Title: Proteome of SOX2/OCT4 reporter-positive mouse EO771.ML1 mammary tumour cells (1 to 205 of 6985)

In the EO771.ML1 mouse mammary tumour line, a lung-metastatic derivative of EO771, a SOX2/OCT4-responsive GFP reporter marks a subpopulation with higher invasive and metastatic potential and higher intracellular copper. Reporter-positive cells were sorted, cultured with vehicle, and their whole-cell proteome was measured with isobaric tags.

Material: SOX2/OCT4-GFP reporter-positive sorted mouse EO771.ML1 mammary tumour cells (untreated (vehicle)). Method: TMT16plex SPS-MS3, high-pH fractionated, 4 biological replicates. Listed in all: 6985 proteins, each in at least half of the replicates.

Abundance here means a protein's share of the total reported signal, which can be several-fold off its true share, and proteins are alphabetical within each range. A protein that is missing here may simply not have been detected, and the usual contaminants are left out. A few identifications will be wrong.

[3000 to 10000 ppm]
- Actb
- Ahnak
- Eef2
- Eno1
- Gapdh
- Hsp90ab1
- Hspa8
- Vim

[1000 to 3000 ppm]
- Aars1
- Actn1
- Aldoa
- Atp5f1a
- Atp5f1b
- Calr
- Cct5
- Cct8
- Cltc
- Ddx21
- Dync1h1
- Eef1a1
- Eef1g
- Eprs1
- Fasn
- Fkbp4
- Flna
- Flnb
- Flnc
- Gcn1
- H2bc18
- Hdlbp
- Hnrnpu
- Hsp90b1
- Hspa4
- Hspa5
- Hspa9
- Hspd1
- Hsph1
- Huwe1
- Iqgap1
- Ldha
- Lgals1
- Map1b
- Mdh2
- Msn
- Mybbp1a
- Myh9
- Myof
- Naa15
- Ncl
- Npm1
- P4hb
- Pcbp1
- Pdia4
- Pfn1
- Pgam1
- Pgk1
- Phgdh
- Pkm
- Plec
- Ppia
- Prdx1
- Prpf8
- Rack1
- Ranbp2
- Rnf213
- Rpl3
- Rps27a
- Snrnp200
- Sptan1
- Sptbn1
- Stip1
- Tfrc
- Tln1
- Top2a
- Tpi1
- Tpr
- Tuba1c
- Tubb4b
- Uba1
- Vcl
- Vdac1
- Ywhae

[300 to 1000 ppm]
- Abcf2
- Acaca
- Acly
- Actn4
- Ahcy
- Akr1b3
- Anxa2
- Anxa5
- Arf3
- Asns
- Atic
- Atp1a1
- Atp2a2
- BC094435
- Birc6
- Cad
- Cand1
- Canx
- Cct2
- Cct3
- Cct4
- Cct6a
- Cct7
- Cfl1
- Chd4
- Ckap5
- Col6a3
- Copa
- Cse1l
- Ddx18
- Ddx3x
- Ddx46
- Ddx5
- Dhx15
- Dhx9
- Dnmt1
- Dpysl2
- Dst
- Eif2a
- Eif3a
- Eif4a1
- Eif4g1
- Eif5a
- Gdi2
- Gm20390
- Golgb1
- Heatr1
- Hk1
- Hmgn5
- Hnrnpa2b1
- Hnrnpf
- Hnrnpl
- Hnrnpm
- Hsp90aa1
- Idh1
- Immt
- Ipo5
- Kars
- Khsrp
- Ktn1
- Lars
- Lmna
- Lmnb1
- Lrp1
- Lrpprc
- Map4
- Mcm3
- Mcm5
- Mcm6
- Mdn1
- Mela
- Mthfd1
- Nampt
- Nasp
- Nes
- Nsun2
- Numa1
- Nup205
- Pa2g4
- Pabpc1
- Pcm1
- Pcna
- Pdcd11
- Pdia3
- Pfkp
- Ppid
- Prep
- Prrc2c
- Psat1
- Psip1
- Psmc3
- Psmd2
- Ptbp1
- Rif1
- Rps3
- Rpsa
- Rrbp1
- Serbp1
- Serpinb6a
- Sf3b1
- Sf3b3
- Smarca5
- Smc1a
- Smc2
- Smc3
- Smc4
- Smchd1
- Snd1
- Tars1
- Tcp1
- Tkt
- Tln2
- Tpp2
- Trim28
- Ubap2l
- Ubr4
- Uggt1
- Usp7
- Usp9x
- Utrn
- Vars
- Vcp
- Xpo1

The most abundant proteins are chaperones, cytoskeletal proteins, translation elongation factors and glycolytic enzymes. The order at the top closely resembles that of cultured epithelial-derived tumour cells in general.